== GDPDL3, Glycerophosphodiester phosphodiesterase GDPDL3, Arabidopsis thaliana ==

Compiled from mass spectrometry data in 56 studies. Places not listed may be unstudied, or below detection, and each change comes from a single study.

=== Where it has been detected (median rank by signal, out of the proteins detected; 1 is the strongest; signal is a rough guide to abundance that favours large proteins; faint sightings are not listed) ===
- leaf epidermis (Arabidopsis thaliana with Fusarium graminearum) | no. 210 of 3600 (1 study)
- leaf epidermis | no. 310 of 3700 (1 study)
- root | no. 540 of 4800 (7 studies, 200 to 2700)
- whole plant | no. 860 of 4800 (4 studies, 470 to 1400)
- rosette | no. 680 of 2500 (5 studies, 530 to 1100)
- leaf | no. 710 of 2700 (10 studies, middle half 630 to 790)
- shoot | no. 1000 of 3700 (5 studies, 330 to 1500)
- seedling | no. 1200 of 4300 (15 studies, middle half 800 to 1400)
- seed | no. 1400 of 4600 (2 studies, 760 to 2000)
- seedling (Arabidopsis thaliana with Actinacidiphila cocklensis) | no. 1300 of 2400 (1 study)
- dry seed | no. 1500 of 2800 (1 study)
- seedling (Arabidopsis thaliana with Actinacidiphila bryophytorum) | no. 1400 of 2400 (1 study)
- cultured cells | no. 2200 of 5100 (2 studies, 1300 to 3200)
- cell suspension culture | no. 2800 of 4800 (1 study)

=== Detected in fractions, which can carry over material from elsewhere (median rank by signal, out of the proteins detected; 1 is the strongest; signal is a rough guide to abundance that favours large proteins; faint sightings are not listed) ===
- root, plasma membrane | no. 97 of 4800 (1 study)
- leaf apoplast, apoplastic fluid (Arabidopsis thaliana with Albugo laibachii) | no. 180 of 2000 (1 study)
- leaf, apoplastic fluid | no. 150 of 1300 (1 study)
- leaf apoplast, apoplastic fluid | no. 180 of 1800 (1 study)
- cultured cells, clathrin-coated vesicles | no. 290 of 3400 (1 study)
- hypocotyl, cytosol | no. 300 of 2900 (1 study)
- leaf apoplast, apoplastic fluid (Arabidopsis thaliana with Albugo candida) | no. 250 of 2000 (1 study)
- leaf, membranes | no. 310 of 2000 (2 studies, 230 to 380)
- hypocotyl, membranes | no. 240 of 910 (1 study)
- leaf, cell wall | no. 640 of 2300 (1 study)
- seed, polysomes | no. 1100 of 5300 (1 study)
- seed, monosomes | no. 1900 of 6300 (1 study)

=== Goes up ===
- seedlings of Arabidopsis thaliana Col-0; 150 mM NaCl for 2 days vs untreated, in Col-0: 2.4× (n=3)
- Arabidopsis thaliana Col-0 plants; carbon starvation vs control with carbon: 1.6× (n=4)
- Arabidopsis thaliana Col-0 plants; nitrogen starvation vs control with nitrogen: 1.7× (n=4)
- Arabidopsis thaliana plants; nitrogen starvation vs control with nitrogen, in atg5 knockout: 1.7× (n=4)
- Arabidopsis thaliana plants; nitrogen starvation vs control with nitrogen, in atg7 knockout: 1.7× (n=4)
- Arabidopsis thaliana plants; nitrogen starvation vs control with nitrogen, in atg8 nine-gene mutant: 1.6× (n=4)

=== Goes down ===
- Arabidopsis thaliana suspension cell cultures; phosphate vs phosphate-starved: 1.5× (n=4)
- Arabidopsis thaliana suspension cell cultures; phosphate vs phosphite: 1.6× (n=4)

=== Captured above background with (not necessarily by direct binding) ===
- anti-GFP pull-downs from rosettes of 5-week-old Arabidopsis thaliana Col-0 plants; FER-GFP pull-down vs Lti6b-GFP pull-down, untreated: 63× (n=4)
- anti-GFP pull-downs from rosettes of 5-week-old Arabidopsis thaliana Col-0 plants; FER-GFP pull-down vs Lti6b-GFP pull-down, both infected with powdery mildew: 54× (n=4)
- anti-GFP pull-downs from rosettes of 5-week-old Arabidopsis thaliana Col-0 plants; FER-GFP pull-down vs Lti6b-GFP pull-down, both Silwet mock treated: 38× (n=4)